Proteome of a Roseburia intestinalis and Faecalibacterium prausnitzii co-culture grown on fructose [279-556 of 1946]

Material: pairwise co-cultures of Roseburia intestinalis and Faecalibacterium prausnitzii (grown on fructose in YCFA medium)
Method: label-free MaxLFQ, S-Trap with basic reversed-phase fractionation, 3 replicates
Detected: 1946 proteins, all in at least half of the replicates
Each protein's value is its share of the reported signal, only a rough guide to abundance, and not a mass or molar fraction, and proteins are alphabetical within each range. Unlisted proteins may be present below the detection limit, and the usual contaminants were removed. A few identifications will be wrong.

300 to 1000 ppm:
Gene or accession,Protein,Organism
WP_002575859.1,hypothetical protein,Faecalibacterium prausnitzii
WP_005922670.1,hypothetical protein,Faecalibacterium prausnitzii
WP_005922674.1,hypothetical protein,Faecalibacterium prausnitzii
WP_005928513.1,dipeptide epimerase,Faecalibacterium prausnitzii
WP_005928706.1,50S ribosomal protein L11 methyltransferase,Faecalibacterium prausnitzii
WP_005928799.1,MBL fold metallo-hydrolase,Faecalibacterium prausnitzii
WP_005928846.1,glycoside hydrolase family 3 protein,Faecalibacterium prausnitzii
WP_005929111.1,DNA gyrase subunit A,Faecalibacterium prausnitzii
WP_005929115.1,DNA topoisomerase (ATP-hydrolyzing) subunit B,Faecalibacterium prausnitzii
WP_005929126.1,RNA-binding S4 domain-containing protein,Faecalibacterium prausnitzii
WP_005929208.1,M18 family aminopeptidase,Faecalibacterium prausnitzii
WP_005929265.1,carbamoyl-phosphate synthase large subunit,Faecalibacterium prausnitzii
WP_005929268.1,glutamine-hydrolyzing carbamoyl-phosphate synthase small subunit,Faecalibacterium prausnitzii
WP_005929272.1,dihydroorotate dehydrogenase,Faecalibacterium prausnitzii
WP_005929278.1,dihydroorotase,Faecalibacterium prausnitzii
WP_005929284.1,Sapep family Mn(2+)-dependent dipeptidase,Faecalibacterium prausnitzii
WP_005929348.1,ketol-acid reductoisomerase,Faecalibacterium prausnitzii
WP_005929718.1,hypothetical protein,Faecalibacterium prausnitzii
WP_005929728.1,asparagine--tRNA ligase,Faecalibacterium prausnitzii
WP_005930010.1,elongation factor 4,Faecalibacterium prausnitzii
WP_005930023.1,phosphoglucosamine mutase,Faecalibacterium prausnitzii
WP_005930099.1,cysteine--tRNA ligase,Faecalibacterium prausnitzii
WP_005930131.1,SPFH domain-containing protein,Faecalibacterium prausnitzii
WP_005930202.1,RNA polymerase sigma factor,Faecalibacterium prausnitzii
WP_005930305.1,"1,4-alpha-glucan branching protein GlgB",Faecalibacterium prausnitzii
WP_005930383.1,NADPH-dependent glutamate synthase,Faecalibacterium prausnitzii
WP_005930969.1,phenylalanine--tRNA ligase subunit beta,Faecalibacterium prausnitzii
WP_005930972.1,phenylalanine--tRNA ligase subunit alpha,Faecalibacterium prausnitzii
WP_005931014.1,cytidine deaminase,Faecalibacterium prausnitzii
WP_005931050.1,pyruvate kinase,Faecalibacterium prausnitzii
WP_005931205.1,arginine--tRNA ligase,Faecalibacterium prausnitzii
WP_005931305.1,UDP-N-acetylmuramate--L-alanine ligase,Faecalibacterium prausnitzii
WP_005931401.1,mannonate dehydratase,Faecalibacterium prausnitzii
WP_005931438.1,5-dehydro-4-deoxy-D-glucuronate isomerase,Faecalibacterium prausnitzii
WP_005931462.1,redoxin domain-containing protein,Faecalibacterium prausnitzii
WP_005931471.1,tagaturonate reductase,Faecalibacterium prausnitzii
WP_005931511.1,ribose 5-phosphate isomerase B,Faecalibacterium prausnitzii
WP_005931780.1,acyl--CoA ligase,Faecalibacterium prausnitzii
WP_005931845.1,hypoxanthine phosphoribosyltransferase,Faecalibacterium prausnitzii
WP_005931857.1,50S ribosomal protein L9,Faecalibacterium prausnitzii
WP_005931895.1,MOSC domain-containing protein,Faecalibacterium prausnitzii
WP_005931966.1,"bifunctional 5,10-methylenetetrahydrofolate dehydrogenase/5,10-methenyltetrahydrofolate cyclohydrolase",Faecalibacterium prausnitzii
WP_005932123.1,glutamine--fructose-6-phosphate transaminase (isomerizing),Faecalibacterium prausnitzii
WP_005932189.1,5-(carboxyamino)imidazole ribonucleotide mutase,Faecalibacterium prausnitzii
WP_005932193.1,phosphoribosylformylglycinamidine cyclo-ligase,Faecalibacterium prausnitzii
WP_005932199.1,phosphoribosylaminoimidazolecarboxamide formyltransferase,Faecalibacterium prausnitzii
WP_005932200.1,phosphoribosylamine--glycine ligase,Faecalibacterium prausnitzii
WP_005932217.1,CdaR family transcriptional regulator,Faecalibacterium prausnitzii
WP_005932249.1,ABC transporter ATP-binding protein,Faecalibacterium prausnitzii
WP_005932253.1,Tat pathway signal sequence,Faecalibacterium prausnitzii
WP_005932368.1,methylglyoxal synthase,Faecalibacterium prausnitzii
WP_005932606.1,oleate hydratase,Faecalibacterium prausnitzii
WP_005932616.1,glycoside hydrolase family 3 protein,Faecalibacterium prausnitzii
WP_005932687.1,guanylate kinase,Faecalibacterium prausnitzii
WP_005932693.1,peptide deformylase,Faecalibacterium prausnitzii
WP_005932707.1,UDP-N-acetylmuramoyl-L-alanine--D-glutamate ligase,Faecalibacterium prausnitzii
WP_005932709.1,hypothetical protein,Faecalibacterium prausnitzii
WP_005932710.1,C1 family peptidase,Faecalibacterium prausnitzii
WP_005932884.1,RdgB/HAM1 family non-canonical purine NTP pyrophosphatase,Faecalibacterium prausnitzii
WP_005932891.1,ribosome silencing factor,Faecalibacterium prausnitzii
WP_005932892.1,leucine--tRNA ligase,Faecalibacterium prausnitzii
WP_005932905.1,hypothetical protein,Faecalibacterium prausnitzii
WP_005932907.1,hypothetical protein,Faecalibacterium prausnitzii
WP_005932908.1,formate--tetrahydrofolate ligase,Faecalibacterium prausnitzii
WP_005932951.1,ribosome biogenesis GTPase Der,Faecalibacterium prausnitzii
WP_005932955.1,aminoglycoside phosphotransferase family protein,Faecalibacterium prausnitzii
WP_005932968.1,saccharopine dehydrogenase family protein,Faecalibacterium prausnitzii
WP_005933001.1,hypothetical protein,Faecalibacterium prausnitzii
WP_005933006.1,methionine--tRNA ligase,Faecalibacterium prausnitzii
WP_005933076.1,peptidase T,Faecalibacterium prausnitzii
WP_005933079.1,F0F1 ATP synthase subunit beta,Faecalibacterium prausnitzii
WP_005933098.1,trigger factor,Faecalibacterium prausnitzii
WP_005933122.1,aminopeptidase,Faecalibacterium prausnitzii
WP_005933125.1,ribosome maturation factor RimP,Faecalibacterium prausnitzii
WP_005933369.1,alpha-hydroxy-acid oxidizing protein,Faecalibacterium prausnitzii
WP_005933386.1,adenine phosphoribosyltransferase,Faecalibacterium prausnitzii
WP_005933505.1,RICIN domain-containing protein,Faecalibacterium prausnitzii
WP_005933700.1,Asp23/Gls24 family envelope stress response protein,Faecalibacterium prausnitzii
WP_005933848.1,Asp23/Gls24 family envelope stress response protein,Faecalibacterium prausnitzii
WP_005933865.1,flavodoxin-dependent (E)-4-hydroxy-3-methylbut-2-enyl-diphosphate synthase,Faecalibacterium prausnitzii
WP_005934206.1,ACT domain-containing protein,Faecalibacterium prausnitzii
WP_005934221.1,tRNA guanosine(34) transglycosylase Tgt,Faecalibacterium prausnitzii
WP_005934249.1,sugar phosphate isomerase/epimerase,Faecalibacterium prausnitzii
WP_005934255.1,rRNA maturation RNase YbeY,Faecalibacterium prausnitzii
WP_005934338.1,aminotransferase class I/II-fold pyridoxal phosphate-dependent enzyme,Faecalibacterium prausnitzii
WP_005934429.1,N-acetylneuraminate lyase,Faecalibacterium prausnitzii
WP_005934476.1,6-phosphofructokinase,Faecalibacterium prausnitzii
WP_005934513.1,alpha/beta hydrolase,Faecalibacterium prausnitzii
WP_005934520.1,Fe-S cluster assembly scaffold protein NifU,Faecalibacterium prausnitzii
WP_005934646.1,twin-arginine translocase TatA/TatE family subunit,Faecalibacterium prausnitzii
WP_005934653.1,diguanylate cyclase,Faecalibacterium prausnitzii
WP_005934703.1,redox-regulated ATPase YchF,Faecalibacterium prausnitzii
WP_005934750.1,flavodoxin,Faecalibacterium prausnitzii
WP_005934814.1,tryptophan--tRNA ligase,Faecalibacterium prausnitzii
WP_005934828.1,hypothetical protein,Faecalibacterium prausnitzii
WP_005934829.1,outer membrane insertion C- signal,Faecalibacterium prausnitzii
WP_005934836.1,sugar ABC transporter permease,Faecalibacterium prausnitzii
WP_005934875.1,ribonuclease Y,Faecalibacterium prausnitzii
WP_005934878.1,RidA family protein,Faecalibacterium prausnitzii
WP_005934899.1,type I methionyl aminopeptidase,Faecalibacterium prausnitzii
WP_005934972.1,pyruvate formate lyase-activating protein,Faecalibacterium prausnitzii
WP_005935013.1,hypothetical protein,Faecalibacterium prausnitzii
WP_005935024.1,hypothetical protein,Faecalibacterium prausnitzii
WP_005935147.1,RnfABCDGE type electron transport complex subunit D,Faecalibacterium prausnitzii
WP_005935151.1,electron transport complex subunit E,Faecalibacterium prausnitzii
WP_005935153.1,RnfABCDGE type electron transport complex subunit A,Faecalibacterium prausnitzii
WP_005935280.1,NCS2 family permease,Faecalibacterium prausnitzii
WP_005935295.1,acyl carrier protein,Faecalibacterium prausnitzii
WP_005935297.1,acetyl-CoA carboxylase carboxyltransferase subunit beta,Faecalibacterium prausnitzii
WP_005935370.1,lysine--tRNA ligase,Faecalibacterium prausnitzii
WP_005935438.1,TPM domain-containing protein,Faecalibacterium prausnitzii
WP_005935452.1,hypothetical protein,Faecalibacterium prausnitzii
WP_005935630.1,hypothetical protein,Faecalibacterium prausnitzii
WP_005936494.1,dTDP-4-dehydrorhamnose reductase,Faecalibacterium prausnitzii
WP_005936506.1,6-phosphofructokinase,Faecalibacterium prausnitzii
WP_006855176.1,carbamoyl-phosphate synthase large subunit,Roseburia intestinalis
WP_006855177.1,carbamoyl phosphate synthase small subunit,Roseburia intestinalis
WP_006855233.1,aminopeptidase,Roseburia intestinalis
WP_006855297.1,acetyl-CoA carboxylase carboxyl transferase subunit,Roseburia intestinalis
WP_006855300.1,3-oxoacyl-[acyl-carrier-protein] reductase,Roseburia intestinalis
WP_006855301.1,ACP S-malonyltransferase,Roseburia intestinalis
WP_006855607.1,carbohydrate ABC transporter substrate-binding protein,Roseburia intestinalis
WP_006855610.1,phospho-sugar mutase,Roseburia intestinalis
WP_006855678.1,serine--tRNA ligase,Roseburia intestinalis
WP_006855808.1,dihydroorotate dehydrogenase,Roseburia intestinalis
WP_006855825.1,sugar kinase,Roseburia intestinalis
WP_006855870.1,aminotransferase,Roseburia intestinalis
WP_006855877.1,LCP family protein,Roseburia intestinalis
WP_006855887.1,transcriptional regulator,Roseburia intestinalis
WP_006855891.1,"GDP-mannose 4,6-dehydratase",Roseburia intestinalis
WP_006855917.1,DJ-1/PfpI family protein,Roseburia intestinalis
WP_006855939.1,ABC transporter permease,Roseburia intestinalis
WP_006855945.1,methyl-accepting chemotaxis protein,Roseburia intestinalis
WP_006856027.1,fibronectin type III domain-containing protein,Roseburia intestinalis
WP_006856030.1,DAK2 domain-containing protein,Roseburia intestinalis
WP_006856124.1,cell division protein FtsZ,Roseburia intestinalis
WP_006856140.1,hypothetical protein,Roseburia intestinalis
WP_006856151.1,adenylosuccinate synthase,Roseburia intestinalis
WP_006856155.1,methylglyoxal synthase,Roseburia intestinalis
WP_006856172.1,NADPH-dependent glutamate synthase,Roseburia intestinalis
WP_006856248.1,TerD family protein,Roseburia intestinalis
WP_006856272.1,hypothetical protein,Roseburia intestinalis
WP_006856280.1,septation protein SpoVG,Roseburia intestinalis
WP_006856308.1,phospho-sugar mutase,Roseburia intestinalis
WP_006856626.1,glycoside hydrolase family 32 protein,Roseburia intestinalis
WP_006856643.1,lipopolysaccharide biosynthesis protein RfbH,Roseburia intestinalis
WP_006856644.1,glucose-1-phosphate cytidylyltransferase,Roseburia intestinalis
WP_006856694.1,phosphoglucosamine mutase,Roseburia intestinalis
WP_006856709.1,preprotein translocase subunit SecA,Roseburia intestinalis
WP_006856759.1,FprA family A-type flavoprotein,Roseburia intestinalis
WP_006856887.1,ROK family glucokinase,Roseburia intestinalis
WP_006856956.1,YbjQ family protein,Roseburia intestinalis
WP_006857008.1,nucleotide exchange factor GrpE,Roseburia intestinalis
WP_006857018.1,saccharopine dehydrogenase family protein,Roseburia intestinalis
WP_006857091.1,NAD(P)/FAD-dependent oxidoreductase,Roseburia intestinalis
WP_006857316.1,butyryl-CoA:acetate CoA-transferase,Roseburia intestinalis
WP_006857393.1,methyl-accepting chemotaxis protein,Roseburia intestinalis
WP_006857452.1,methyl-accepting chemotaxis protein,Roseburia intestinalis
WP_006857483.1,flagellar motor switch phosphatase FliY,Roseburia intestinalis
WP_006857616.1,hypothetical protein,Roseburia intestinalis
WP_006857668.1,septum site-determining protein MinD,Roseburia intestinalis
WP_006857765.1,amino acid ABC transporter ATP-binding protein,Roseburia intestinalis
WP_006857849.1,adenylate kinase,Roseburia intestinalis
WP_006857916.1,lactonase family protein,Roseburia intestinalis
WP_006858035.1,electron transport complex subunit E,Roseburia intestinalis
WP_006858060.1,translation initiation factor IF-2,Roseburia intestinalis
WP_006858124.1,fucose isomerase,Roseburia intestinalis
WP_006858125.1,DUF4867 family protein,Roseburia intestinalis
WP_006858156.1,phosphoribosylformylglycinamidine synthase,Roseburia intestinalis
WP_006858169.1,alanine--glyoxylate aminotransferase family protein,Roseburia intestinalis
WP_006858225.1,branched-chain amino acid aminotransferase,Roseburia intestinalis
WP_006858283.1,glycosyl hydrolase,Roseburia intestinalis
WP_006858406.1,argininosuccinate synthase,Roseburia intestinalis
WP_006858548.1,acetate kinase,Roseburia intestinalis
WP_006858687.1,transketolase family protein,Roseburia intestinalis
WP_006858738.1,aspartate-semialdehyde dehydrogenase,Roseburia intestinalis
WP_006858926.1,methyl-accepting chemotaxis protein,Roseburia intestinalis
WP_006858927.1,translation initiation factor IF-3,Roseburia intestinalis
WP_006858971.1,ABC transporter permease subunit,Roseburia intestinalis
WP_006859126.1,DUF2225 domain-containing protein,Roseburia intestinalis
WP_006859127.1,glutamine--tRNA ligase/YqeY domain fusion protein,Roseburia intestinalis
WP_006859176.1,peptide deformylase,Roseburia intestinalis
WP_015521979.1,rod shape-determining protein,Roseburia intestinalis
WP_015522161.1,HAMP domain-containing protein,Roseburia intestinalis
WP_015559362.1,hypothetical protein,Roseburia intestinalis
WP_015560359.1,hypothetical protein,Roseburia intestinalis
WP_015560481.1,polyribonucleotide nucleotidyltransferase,Roseburia intestinalis
WP_015561166.1,HPr family phosphocarrier protein,Roseburia intestinalis
WP_015561561.1,6-phosphofructokinase,Roseburia intestinalis
WP_022113002.1,xanthine phosphoribosyltransferase,Roseburia intestinalis
WP_022113009.1,elongation factor G,Roseburia intestinalis
WP_022113026.1,RnfABCDGE type electron transport complex subunit D,Roseburia intestinalis
WP_022113042.1,transcription termination/antitermination protein NusA,Roseburia intestinalis
WP_022113335.1,methionine adenosyltransferase,Roseburia intestinalis
WP_035393344.1,twin-arginine translocation signal domain-containing protein,Faecalibacterium prausnitzii
WP_035393384.1,flavodoxin family protein,Faecalibacterium prausnitzii
WP_035393397.1,DegV family protein,Faecalibacterium prausnitzii
WP_035393488.1,"thioredoxin, partial",Faecalibacterium prausnitzii
WP_035393563.1,sulfide/dihydroorotate dehydrogenase-like FAD/NAD-binding protein,Faecalibacterium prausnitzii
WP_035393570.1,UTP--glucose-1-phosphate uridylyltransferase,Faecalibacterium prausnitzii
WP_035393685.1,D-alanine--D-alanine ligase,Faecalibacterium prausnitzii
WP_035393744.1,NAD(P)-dependent glycerol-3-phosphate dehydrogenase,Faecalibacterium prausnitzii
WP_035393983.1,hypothetical protein,Faecalibacterium prausnitzii
WP_035393990.1,inosine monophosphate cyclohydrolase,Faecalibacterium prausnitzii
WP_035394052.1,radical SAM protein,Faecalibacterium prausnitzii
WP_035394198.1,SPFH/Band 7/PHB domain protein,Faecalibacterium prausnitzii
WP_035394396.1,diaminopimelate decarboxylase,Faecalibacterium prausnitzii
WP_035394461.1,cell division protein SepF,Faecalibacterium prausnitzii
WP_035394642.1,NTP transferase domain-containing protein,Faecalibacterium prausnitzii
WP_035394769.1,histidine--tRNA ligase,Faecalibacterium prausnitzii
WP_035394861.1,hypothetical protein,Faecalibacterium prausnitzii
WP_035394877.1,twin-arginine translocation signal domain-containing protein,Faecalibacterium prausnitzii
WP_035395064.1,malate dehydrogenase,Faecalibacterium prausnitzii
WP_035395067.1,ATP-dependent chaperone ClpB,Faecalibacterium prausnitzii
WP_044998444.1,beta-ketoacyl-ACP synthase II,Roseburia intestinalis
WP_044998687.1,4-alpha-glucanotransferase,Roseburia intestinalis
WP_044998851.1,sucrose phosphorylase,Roseburia intestinalis
WP_044998866.1,"dTDP-glucose 4,6-dehydratase",Roseburia intestinalis
WP_044998978.1,NADP-dependent malic enzyme,Roseburia intestinalis
WP_044999151.1,carbon starvation protein A,Roseburia intestinalis
WP_044999254.1,diaminopimelate epimerase,Roseburia intestinalis
WP_050762810.1,threonine--tRNA ligase,Faecalibacterium prausnitzii
WP_082210751.1,histidinol-phosphatase HisJ family protein,Faecalibacterium prausnitzii
WP_082210798.1,recombinase RecA,Faecalibacterium prausnitzii
WP_082210803.1,PFL family protein,Faecalibacterium prausnitzii
WP_082241340.1,glycogen/starch/alpha-glucan phosphorylase,Roseburia intestinalis
WP_082241348.1,glucose-1-phosphate adenylyltransferase,Roseburia intestinalis
WP_097771118.1,tyrosine--tRNA ligase,Faecalibacterium prausnitzii
WP_097771144.1,6-phosphofructokinase,Faecalibacterium prausnitzii
WP_097771158.1,ATP-dependent Clp protease ATP-binding subunit ClpX,Faecalibacterium prausnitzii
WP_097772525.1,30S ribosome-binding factor RbfA,Faecalibacterium prausnitzii
WP_097773091.1,DNA polymerase III subunit beta,Faecalibacterium prausnitzii
WP_097773188.1,nucleotide exchange factor GrpE,Faecalibacterium prausnitzii
WP_097786443.1,"2-C-methyl-D-erythritol 2,4-cyclodiphosphate synthase",Faecalibacterium prausnitzii
WP_099357205.1,1-deoxy-D-xylulose-5-phosphate reductoisomerase,Faecalibacterium prausnitzii
WP_099357217.1,ABC transporter permease,Faecalibacterium prausnitzii
WP_099357345.1,SDR family oxidoreductase,Faecalibacterium prausnitzii
WP_118592161.1,methyl-accepting chemotaxis protein,Roseburia intestinalis
WP_118772939.1,GTP-binding protein,Roseburia intestinalis
WP_134523226.1,alanine--tRNA ligase,Roseburia intestinalis
WP_134523479.1,nitrous oxidase accessory protein,Roseburia intestinalis
WP_147585100.1,phosphoribosylformylglycinamidine synthase,Faecalibacterium prausnitzii
WP_157747387.1,extracellular solute-binding protein,Faecalibacterium prausnitzii

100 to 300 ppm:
Id,Protein,Organism
WP_005929072.1,magnesium transporter,Faecalibacterium prausnitzii
WP_005929611.1,histidine phosphatase family protein,Faecalibacterium prausnitzii
WP_005930172.1,hypothetical protein,Faecalibacterium prausnitzii
WP_005930991.1,thymidine phosphorylase,Faecalibacterium prausnitzii
WP_005931044.1,phosphopentomutase,Faecalibacterium prausnitzii
WP_005931839.1,hypothetical protein,Faecalibacterium prausnitzii
WP_005931869.1,ribonuclease J,Faecalibacterium prausnitzii
WP_005931883.1,NADH:flavin oxidoreductase,Faecalibacterium prausnitzii
WP_005931904.1,molybdopterin-binding protein,Faecalibacterium prausnitzii
WP_005932279.1,aldose 1-epimerase family protein,Faecalibacterium prausnitzii
WP_005933083.1,F0F1 ATP synthase subunit alpha,Faecalibacterium prausnitzii
WP_005933151.1,GntR family transcriptional regulator,Faecalibacterium prausnitzii
WP_005934705.1,5'-methylthioadenosine/adenosylhomocysteine nucleosidase,Faecalibacterium prausnitzii
WP_005934834.1,carbohydrate ABC transporter permease,Faecalibacterium prausnitzii
WP_005935167.1,hypothetical protein,Faecalibacterium prausnitzii
WP_005935305.1,nitronate monooxygenase,Faecalibacterium prausnitzii
WP_005935435.1,hypothetical protein,Faecalibacterium prausnitzii
WP_006855334.1,lysine--tRNA ligase,Roseburia intestinalis
WP_006855400.1,threonine--tRNA ligase,Roseburia intestinalis
WP_006855634.1,sugar ABC transporter ATP-binding protein,Roseburia intestinalis
WP_006855938.1,ABC transporter permease subunit,Roseburia intestinalis
WP_006856045.1,oligoendopeptidase F,Roseburia intestinalis
WP_006856097.1,hypothetical protein,Roseburia intestinalis
WP_006856192.1,amidohydrolase,Roseburia intestinalis
WP_006856273.1,ribose-phosphate pyrophosphokinase,Roseburia intestinalis
WP_006856418.1,carbohydrate ABC transporter substrate-binding protein,Roseburia intestinalis
WP_006858153.1,phosphoribosylaminoimidazolesuccinocarboxamide synthase,Roseburia intestinalis
WP_006858217.1,ATP-dependent protease ATP-binding subunit ClpX,Roseburia intestinalis
WP_006858271.1,extracellular solute-binding protein,Roseburia intestinalis
WP_044998450.1,hydratase,Roseburia intestinalis
WP_044999175.1,RNA-binding S4 domain-containing protein,Roseburia intestinalis
WP_044999547.1,aspartate carbamoyltransferase,Roseburia intestinalis
WP_099357184.1,tRNA preQ1(34) S-adenosylmethionine ribosyltransferase-isomerase QueA,Faecalibacterium prausnitzii
WP_118590119.1,phenylalanine--tRNA ligase subunit beta,Roseburia intestinalis
WP_147585142.1,aspartate kinase,Faecalibacterium prausnitzii